**yfaZ Outer membrane protein YfaZ in Escherichia coli**

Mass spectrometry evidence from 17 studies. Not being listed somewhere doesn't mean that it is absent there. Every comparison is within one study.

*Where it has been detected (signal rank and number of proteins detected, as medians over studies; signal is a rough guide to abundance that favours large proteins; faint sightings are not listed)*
* cultured cells — no. 1200 of 2100 (11 studies, middle half 1000 to 1500)
* cultured cells (Escherichia coli with Escherichia virus T7) — no. 1600 of 2700 (1 study)

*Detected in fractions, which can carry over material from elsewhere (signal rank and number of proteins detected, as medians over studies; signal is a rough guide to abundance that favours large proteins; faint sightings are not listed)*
* cultured cells, membrane vesicles, gradient fraction 10 — no. 280 of 1100 (1 study)
* cultured cells, membrane vesicles — no. 340 of 1500 (1 study)
* cultured cells, membrane vesicles, gradient fraction 8 — no. 450 of 2000 (1 study)
* cultured cells, membrane vesicles, gradient fraction 7 — no. 590 of 2000 (1 study)

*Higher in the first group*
* 90 min outgrowth vs stationary phase (0 min), in Escherichia coli K-12 cells growing in LB: 7.5-fold (n=2)
* miaA deletion vs wild type, in extraintestinal pathogenic Escherichia coli strain UTI89 grown in LB to mid-log phase: 1.9-fold (n=3)
* relA spoT double mutant vs wild type, in Escherichia coli MG1655 cultures grown to mid-log phase: 2.3-fold (n=3)
* nitroxoline-resistant mutant M1 vs wild type, in Escherichia coli ATCC 25922 grown to early stationary phase in Mueller-Hinton broth: 2.3-fold (n=4)
* glucose plus casamino acids vs glucose only, strain LY177, in Escherichia coli cells grown in M9 minimal medium: quantified only in LY177 CAA (n=3)

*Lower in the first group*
* fur deletion vs wild type, anaerobic growth, in uropathogenic Escherichia coli CFT073 cells grown in MOPS glucose minimal medium: 4-fold (n=3)
* fur ryhB double deletion vs wild type, anaerobic growth, in uropathogenic Escherichia coli CFT073 cells grown in MOPS glucose minimal medium: 3.3-fold (n=3)
* aerobic vs anaerobic growth, wild type, in Escherichia coli K-12 MG1655 cells grown in MOPS glucose minimal medium: 2.5-fold (n=3)
* nitroxoline-resistant mutant M7 vs wild type, in Escherichia coli ATCC 25922 grown to early stationary phase in Mueller-Hinton broth: 2-fold (n=4)
* stationary phase (22 h) vs exponential phase (3 h), in Escherichia coli BLR(DE3) cells grown in Luria Bertani broth: 8.4-fold (n=5)

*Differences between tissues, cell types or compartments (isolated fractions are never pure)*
* outer membrane vesicles vs parent whole bacteria, in Escherichia coli cultured cells: quantified only in OMVs (n=3)